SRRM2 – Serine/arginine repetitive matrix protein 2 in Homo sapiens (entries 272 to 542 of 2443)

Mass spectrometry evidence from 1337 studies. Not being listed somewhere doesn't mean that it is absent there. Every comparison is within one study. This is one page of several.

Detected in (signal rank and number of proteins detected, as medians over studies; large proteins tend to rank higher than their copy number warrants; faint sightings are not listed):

prostate cancer cells  no. 610 of 4500 (4 studies, 340 to 810)
astrocytes (Homo sapiens with Severe acute respiratory syndrome coronavirus 2)  no. 680 of 5600 (1 study)
MDA-MB-468 cells  no. 680 of 5600 (5 studies, 420 to 850)
T-ALL cells  no. 630 of 4800 (2 studies, 470 to 780)
BT-474 cells  no. 690 of 5800 (4 studies, 300 to 880)
meibomian gland carcinoma cells  no. 560 of 3800 (1 study)
SK-N-SH cells (Homo sapiens with Japanese encephalitis virus)  no. 510 of 3200 (1 study)
pancreatic cancer cells  no. 720 of 6300 (3 studies, 150 to 1200)
PC-3 cells  no. 710 of 6000 (8 studies, middle half 500 to 1000)
LNCaP-abl cells  no. 390 of 1900 (1 study)
hematopoietic stem cells  no. 540 of 3500 (1 study)
HPB-ALL cells  no. 520 of 3200 (1 study)
C1R cells  no. 430 of 2200 (1 study)
MDA-MB-231-LM2 cells  no. 680 of 5600 (1 study)
NB4 cells  no. 640 of 4900 (2 studies, 440 to 840)
epithelium overlying fibroblastic foci  no. 460 of 2500 (1 study)
A549-hACE2 cells  no. 760 of 6700 (1 study)
MOLT-16 cells  no. 540 of 3400 (1 study)
PEER cells  no. 540 of 3400 (1 study)
CD34+ hematopoietic stem/progenitor cells  no. 770 of 7000 (1 study)
HT-1080 cells  no. 660 of 5000 (5 studies, 270 to 2300)
A549 cells  no. 730 of 6200 (30 studies, middle half 530 to 1100)
MOLM-13 cells  no. 650 of 4800 (4 studies, 490 to 1100)
stem cell-derived cerebral organoids  no. 690 of 5600 (1 study)
H1975 cells  no. 510 of 3000 (1 study)
A549 cells (Homo sapiens with Influenza A virus)  no. 780 of 7100 (4 studies, 730 to 2200)
WaGa cells (Homo sapiens with Merkel cell polyomavirus)  no. 600 of 4200 (1 study)
SK-N-SH cells (Homo sapiens with West Nile virus)  no. 530 of 3200 (1 study)
A549-hACE2 cells (Homo sapiens with Severe acute respiratory syndrome coronavirus 2)  no. 760 of 6700 (1 study)
Calu-3 cells (Homo sapiens with Severe acute respiratory syndrome coronavirus 2)  no. 800 of 7400 (4 studies, 480 to 1300)
kidney tubules  no. 660 of 5000 (1 study)
U2OS cells  no. 660 of 5000 (19 studies, middle half 480 to 1100)
lung airway cells  no. 360 of 1500 (1 study)
BLM cells  no. 830 of 7700 (1 study)
PeTa cells  no. 570 of 3700 (1 study)
A549 cells (Homo sapiens with Influenza B virus)  no. 690 of 5300 (1 study)
Ramos cells  no. 640 of 4500 (5 studies, 480 to 1200)
mesenchymal stem cells  no. 750 of 6300 (3 studies, 220 to 1600)
glioblastoma stem cells  no. 520 of 2900 (2 studies, 290 to 740)
H292 cells  no. 390 of 1700 (1 study)
Kasumi-1 cells  no. 640 of 4500 (3 studies, 400 to 640)
naive T cells  no. 700 of 5400 (1 study)
SCC-25 cells  no. 540 of 3300 (1 study)
lung endothelial cells  no. 880 of 8500 (1 study)
HEL cells  no. 710 of 5500 (1 study)
CuFi-5 cells  no. 580 of 3700 (1 study)
MV4-11 cells  no. 770 of 6300 (6 studies, 480 to 1600)
induced hepatocytes  no. 740 of 5900 (1 study)
osteosarcoma cells  no. 820 of 7100 (1 study)
DU145 cells  no. 760 of 6200 (2 studies, 670 to 850)
brainstem organoids  no. 530 of 3000 (1 study)
NLF cells  no. 580 of 3600 (1 study)
epidermal keratinocytes  no. 560 of 3400 (2 studies, 320 to 810)
BT12 cells  no. 470 of 2400 (1 study)
ChiPS4 cells  no. 600 of 3900 (1 study)
HBEC3-KT cells  no. 660 of 4600 (1 study)
blastocyst  no. 740 of 5800 (1 study)
OECM-1 cells  no. 800 of 6700 (1 study)
KURAMOCHI cells  no. 700 of 5100 (1 study)
THP-1 cells (Homo sapiens with Mycobacterium marinum)  no. 540 of 3100 (1 study)
NCI-H660 cells  no. 960 of 9500 (1 study)
B-ALL cells  no. 420 of 1800 (1 study)
H4 cells  no. 710 of 5100 (1 study)
iPSC-derived myoblasts  no. 760 of 5700 (1 study)
Huh1 cells  no. 770 of 5900 (2 studies, 240 to 1300)
SeAx cells  no. 590 of 3500 (1 study)
UMRC-2 cells  no. 490 of 2400 (1 study)
AML blasts  no. 760 of 5800 (2 studies, 700 to 830)
RC-K8 cells  no. 890 of 7800 (1 study)
astrocytes (Homo sapiens with Human immunodeficiency virus 1 with Severe acute respiratory syndrome coronavirus 2)  no. 750 of 5600 (1 study)
HD-MB03 cells  no. 660 of 4300 (2 studies, 630 to 700)
BE(2)-C cells  no. 750 of 5400 (2 studies, 500 to 990)
SK-BR-3 cells  no. 760 of 5600 (3 studies, 430 to 1300)
HUVEC  no. 800 of 6300 (6 studies, 600 to 1100)
HSB-2 cells  no. 590 of 3300 (1 study)
blood outgrowth endothelial cells  no. 930 of 8300 (1 study)
SW480 cells  no. 840 of 6700 (8 studies, middle half 550 to 1000)
HT-29 cells  no. 870 of 7100 (6 studies, 400 to 1000)
CHME3 cells  no. 630 of 3800 (1 study)
OCI-Ly1 cells  no. 910 of 7900 (1 study)
U-87 MG cells  no. 740 of 5200 (4 studies, 150 to 900)
cortical organoids  no. 720 of 4900 (4 studies, 420 to 1700)
Panc 10.05 cells  no. 760 of 5500 (1 study)
endothelial colony forming cells  no. 940 of 8300 (1 study)
LN-229 cells  no. 550 of 2900 (1 study)
NCI-H2030 cells  no. 780 of 5600 (2 studies, 470 to 1100)
peripheral blood mononuclear cells  no. 800 of 5900 (5 studies, 300 to 3000)
Ewing sarcoma xenograft tumors (Homo sapiens with Mus musculus)  no. 780 of 5600 (1 study)
liver endothelial cells  no. 960 of 8400 (1 study)
PC-3 and PC-3M cells  no. 540 of 2600 (1 study)
OVSAHO cells  no. 740 of 5000 (1 study)
AC16 cells  no. 840 of 6500 (2 studies, 660 to 1000)
A431/CCKBR cells  no. 620 of 3500 (1 study)
cardiac endothelial cells  no. 970 of 8400 (1 study)
RPMI-8226 cells  no. 740 of 4900 (3 studies, 490 to 860)
Ishikawa cells  no. 780 of 5400 (2 studies, 180 to 1400)
LPS141 cells  no. 860 of 6600 (1 study)
LUHMES cells  no. 730 of 4700 (2 studies, 440 to 1000)
hepatic stellate cells  no. 850 of 6400 (1 study)
pluripotent stem cells  no. 810 of 5600 (1 study)
synovial fibroblasts  no. 690 of 4100 (2 studies, 310 to 1100)
JSQ-3 cells  no. 620 of 3300 (1 study)
bronchial epithelial cells (Homo sapiens with Severe acute respiratory syndrome-related coronavirus)  no. 800 of 5400 (1 study)
VM-Cub-1 cells  no. 530 of 2400 (1 study)
VCaP cells  no. 860 of 6300 (2 studies, 840 to 870)
SiHa cells (Homo sapiens with Human papillomavirus type 16)  no. 680 of 3900 (1 study)
bronchial epithelial cells (Homo sapiens with Severe acute respiratory syndrome coronavirus 2)  no. 790 of 5400 (1 study)
DAOY cells  no. 840 of 5900 (2 studies, 730 to 950)
HFFF-TERT fibroblasts (Homo sapiens with Vaccinia virus)  no. 910 of 6900 (2 studies, 440 to 1400)
SNU-387 cells  no. 870 of 6300 (2 studies, 100 to 1600)
N/TERT keratinocytes  no. 750 of 4700 (1 study)
fibroblasts (Homo sapiens with human cytomegalovirus)  no. 900 of 6600 (1 study)
SCC13 cells  no. 730 of 4400 (1 study)
NIH:OVCAR-3 cells  no. 780 of 4900 (1 study)
H1688 cells  no. 520 of 2200 (1 study)
MEG-01 cells  no. 950 of 7300 (2 studies, 850 to 1100)
UM-UC-3 cells  no. 720 of 4100 (2 studies, 680 to 750)
dental pulp stem cells  no. 740 of 4400 (1 study)
HFFF-TERT fibroblasts  no. 930 of 6900 (2 studies, 430 to 1400)
SK-MEL-147 cells  no. 1000 of 8000 (1 study)
JeKo-1 cells  no. 840 of 5500 (1 study)
peripheral blood leukemia cells  no. 850 of 5600 (3 studies, 780 to 960)
activated CD4+ T cells  no. 670 of 3400 (1 study)
LOUCY cells  no. 690 of 3600 (1 study)
AsPC-1 cells  no. 720 of 4000 (3 studies, 510 to 1000)
glioma stem cells  no. 960 of 7000 (3 studies, 580 to 990)
MAST109 cells  no. 1100 of 8700 (1 study)
ECRF24 cells  no. 660 of 3300 (1 study)
B cells  no. 620 of 2900 (3 studies, 610 to 1000)
pericytes  no. 930 of 6500 (1 study)
MelJuSo cells  no. 820 of 5000 (2 studies, 620 to 1000)
iPSC-derived endothelial cells  no. 950 of 6700 (1 study)
OV81.2 cells  no. 980 of 7200 (1 study)
intestine  no. 560 of 2400 (2 studies, 480 to 650)
HepG2 cells  no. 900 of 5800 (21 studies, middle half 560 to 1400)
T24 cells  no. 640 of 3000 (3 studies, 590 to 660)
Caki-1 cells  no. 620 of 2800 (2 studies, 570 to 670)
NCI-H1650 cells  no. 680 of 3300 (1 study)
MKL-1 cells (Homo sapiens with Merkel cell polyomavirus)  no. 740 of 3900 (1 study)
HMy2.C1R cells  no. 1000 of 7700 (1 study)
endometrial organoids  no. 390 of 1100 (1 study)
A549-ACE2 cells (Homo sapiens with Severe acute respiratory syndrome-related coronavirus)  no. 900 of 5700 (1 study)
Ewing sarcoma cells  no. 1000 of 7300 (1 study)
HFFF2 cells (Homo sapiens with Human betaherpesvirus 5)  no. 980 of 6800 (1 study)
peripheral blood leukocytes  no. 760 of 4100 (1 study)
AML cells  no. 930 of 6000 (3 studies, 720 to 1800)
oral squamous cell carcinoma tissue  no. 490 of 1700 (1 study)
peripheral blood AML blasts  no. 890 of 5500 (1 study)
cerebellar cortex  no. 340 of 790 (1 study)
dermal microvascular endothelial cells  no. 990 of 6700 (2 studies, 570 to 1400)
iPSC-derived podocytes  no. 710 of 3400 (1 study)
SEM cells  no. 1100 of 8100 (1 study)
KM12SM cells  no. 1000 of 6700 (1 study)
SUP-T1 cells  no. 630 of 2700 (2 studies, 400 to 860)
induced regulatory T cells  no. 720 of 3500 (1 study)
CHLA-266 cells  no. 640 of 2700 (1 study)
H4 neuroglioma cells  no. 730 of 3500 (1 study)
OKF6/TERT1 cells  no. 800 of 4100 (1 study)
2-cell embryo  no. 970 of 6100 (1 study)
CD4+CCR6+ T cells  no. 880 of 5000 (1 study)
granulosa cells  no. 790 of 4000 (4 studies, 710 to 1900)
intermediate monocytes  no. 800 of 4100 (1 study)
pancreatic islets  no. 900 of 5200 (2 studies, 560 to 1200)
dorsal subventricular zone  no. 350 of 770 (1 study)
OE33 cells  no. 840 of 4600 (2 studies, 320 to 1400)
T47D cells  no. 810 of 4200 (8 studies, middle half 660 to 910)
WPMY-1 cells  no. 690 of 3100 (1 study)
giant cell tumor of bone cells  no. 1100 of 7000 (1 study)
pancreatic cancer cell lines  no. 740 of 3500 (1 study)
ovarian carcinoma  no. 840 of 4400 (1 study)
monocytes  no. 690 of 3000 (3 studies, 480 to 1300)
HaCaT cells  no. 790 of 3900 (7 studies, 530 to 1200)
naive B cells  no. 730 of 3300 (2 studies, 560 to 890)
valve interstitial cells  no. 1100 of 7600 (1 study)
MCF10A cells  no. 740 of 3400 (11 studies, middle half 430 to 810)
iPSC-derived cortical neurons  no. 940 of 5500 (2 studies, 570 to 1300)
liver metastasis  no. 1100 of 7000 (1 study)
umbilical cord blood  no. 600 of 2200 (1 study)
RPTEC/TERT1 cells  no. 740 of 3300 (2 studies, 710 to 780)
CaOV3 cells  no. 910 of 5000 (1 study)
NBL-S cells  no. 800 of 3900 (1 study)
osteoblasts  no. 1100 of 7100 (1 study)
diffuse intrinsic pontine glioma cells  no. 660 of 2600 (1 study)
cerebral organoids  no. 960 of 5400 (9 studies, middle half 520 to 980)
low-grade serous ovarian carcinoma cell lines  no. 970 of 5500 (1 study)
astrocytes  no. 830 of 4000 (3 studies, 360 to 840)
SW1463 cells  no. 1200 of 8600 (1 study)
KCNR cells  no. 1200 of 8700 (1 study)
fibroblasts  no. 1000 of 5700 (6 studies, 330 to 2500)
SW1710 cells  no. 670 of 2500 (1 study)
bronchial epithelial cells  no. 810 of 3700 (3 studies, 320 to 1200)
H460 cells  no. 920 of 4800 (2 studies, 670 to 1200)
glioblastoma cells  no. 940 of 5000 (6 studies, 670 to 1500)
dermal lymphatic endothelial cells  no. 910 of 4600 (1 study)
bone marrow leukemic blasts  no. 620 of 2200 (1 study)
skeletal muscle organoids  no. 400 of 920 (1 study)
ovarian tumor  no. 1100 of 7300 (3 studies, 410 to 1600)
Caki-2 cells  no. 770 of 3300 (1 study)
143B cells  no. 900 of 4500 (1 study)
aortic endothelial cells  no. 1100 of 6100 (2 studies, 830 to 1300)
T cells  no. 820 of 3700 (7 studies, 340 to 1100)
pancreatic ductal adenocarcinoma cells  no. 510 of 1400 (1 study)
lateral ganglionic eminence  no. 380 of 770 (1 study)
coronary artery endothelial cells  no. 850 of 3900 (4 studies, 600 to 1300)
alveolar type 2 epithelial cells  no. 690 of 2600 (1 study)
induced neurons  no. 1000 of 5900 (5 studies, 200 to 2100)
prostate tumor xenograft  no. 530 of 1500 (1 study)
HPAF-II cells  no. 710 of 2700 (3 studies, 710 to 780)
medial ganglionic eminence  no. 380 of 760 (1 study)
iPSC-derived astrocytes (Homo sapiens with JC polyomavirus)  no. 1200 of 7600 (1 study)
ARPE-19 cells  no. 1100 of 6600 (2 studies, 490 to 1800)
Caco-2 cells  no. 970 of 4900 (6 studies, 43 to 1800)
Mast97 cells  no. 1300 of 8700 (1 study)
BT40 cells  no. 950 of 4600 (1 study)
A375 cells  no. 1100 of 5800 (13 studies, middle half 910 to 1300)
skin tumor  no. 1100 of 6500 (1 study)
trophoblast stem cells  no. 1000 of 5200 (2 studies, 510 to 1500)
GAMG cells  no. 1200 of 7000 (2 studies, 640 to 1700)
HaCaT cells (Homo sapiens with Human alphaherpesvirus 1)  no. 1100 of 5800 (1 study)
H226 cells  no. 810 of 3100 (1 study)
colon goblet cells  no. 1200 of 6800 (1 study)
Huh7 cells (Homo sapiens with SARS coronavirus)  no. 1200 of 6500 (1 study)
HPDE cells  no. 740 of 2500 (1 study)
HPNE cells  no. 1000 of 4900 (1 study)
KM12C cells  no. 1200 of 6800 (1 study)
kidney tubulointerstitium  no. 1200 of 6800 (1 study)
kidney organoids  no. 920 of 3800 (2 studies, 410 to 1400)
WM239A cells  no. 1300 of 7200 (1 study)
RCC4 cells  no. 1200 of 6300 (1 study)
jejunal enteroids  no. 1200 of 6700 (1 study)
SaOS-2 cells  no. 1100 of 5400 (2 studies, 950 to 1200)
HFE cells  no. 610 of 1700 (1 study)
pancreas  no. 900 of 3600 (6 studies, 340 to 1200)
HGEK-16 gingival keratinocytes  no. 840 of 3100 (1 study)
BxPC-3 cells  no. 870 of 3300 (3 studies, 860 to 870)
A549 cells (Homo sapiens with Severe acute respiratory syndrome coronavirus 2)  no. 960 of 4100 (4 studies, 610 to 1500)
BPH1 cells  no. 600 of 1600 (1 study)
PL45 cells  no. 760 of 2500 (1 study)
kidney cortex  no. 910 of 3600 (2 studies, 46 to 1800)
lung tumor  no. 980 of 4100 (4 studies, 540 to 2600)
CD34+ bone marrow cells  no. 980 of 4100 (1 study)
bone marrow plasma cells  no. 1100 of 4900 (2 studies, 530 to 1600)
maternal-fetal contact region  no. 540 of 1200 (1 study)
SK-N-BE(2) cells  no. 1200 of 6600 (2 studies, 370 to 2100)
epithelial cells  no. 820 of 2900 (1 study)
melanoma  no. 1300 of 7300 (3 studies, 1100 to 2400)
HGEK-16 gingival keratinocytes (Homo sapiens with Aggregatibacter aphrophilus with Aggregatibacter actinomycetemcomitans)  no. 890 of 3300 (1 study)
cholangiocytes  no. 1400 of 7500 (1 study)
HK-2 cells  no. 1100 of 4600 (2 studies, 580 to 1500)
adrenal gland  no. 1200 of 6300 (3 studies, 670 to 1600)
esophagus  no. 920 of 3400 (5 studies, 360 to 1200)
HFF-1 cells  no. 1100 of 4700 (4 studies, 640 to 2500)
THP-1 macrophages  no. 1100 of 4800 (9 studies, middle half 610 to 1300)
transplanted colon organoids  no. 1100 of 4700 (1 study)
SCC61 cells  no. 920 of 3300 (1 study)
intrahepatic cholangiocarcinoma cell lines  no. 820 of 2700 (1 study)
left ventricle myocardium  no. 850 of 2800 (1 study)
myoblasts (Homo sapiens with Zika virus)  no. 920 of 3300 (1 study)
keratinocytes  no. 1000 of 4200 (5 studies, 820 to 2800)
SUIT-2 cells  no. 770 of 2300 (2 studies, 710 to 840)
RPE1 cells  no. 1000 of 3800 (4 studies, 670 to 1400)
AGS cells  no. 1200 of 5300 (3 studies, 390 to 1300)
glioblastoma tumor  no. 910 of 3100 (1 study)
umbilical vein endothelial cells  no. 1000 of 4100 (6 studies, 580 to 1400)
choroid plexus organoids  no. 1300 of 6300 (1 study)
cancer-associated fibroblasts  no. 1300 of 6700 (2 studies, 820 to 1900)
tonsil  no. 1200 of 5000 (1 study)
HFFF2 cells  no. 1400 of 6700 (1 study)
low-grade serous ovarian cancer cells  no. 960 of 3400 (1 study)
differentiated neural progenitor cells  no. 1300 of 5900 (1 study)
cerebellar white matter  no. 500 of 890 (1 study)